ARM repeat superfamily protein (At3g51980) in Arabidopsis thaliana [AT3G51980]

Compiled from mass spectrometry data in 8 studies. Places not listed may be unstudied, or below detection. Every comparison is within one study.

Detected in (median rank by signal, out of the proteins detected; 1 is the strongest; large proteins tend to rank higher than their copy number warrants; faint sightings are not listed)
cultured cells | #1500 of 5100 (2 studies, 1200 to 1800)
seedling | #2700 of 6000 (2 studies, 2200 to 3200)
root | #4400 of 7300 (2 studies, 3700 to 5100)

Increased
leaves of mature rosette of Arabidopsis thaliana | ciaf1-1 mutant vs wild type Col-0 | 1.4x (n=2)
leaves of 28-day-old Arabidopsis thaliana plants | pNHP1 line vs wild type | quantified only in pNHP1 (n=3)
leaves of 28-day-old Arabidopsis thaliana plants | pNHP2 line vs wild type | quantified only in pNHP2 (n=3)

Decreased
Arabidopsis thaliana suspension cell cultures | phosphate vs phosphate-starved | 4.2x (n=4)
Arabidopsis thaliana suspension cell cultures | phosphite vs phosphate-starved | 2.8x (n=4)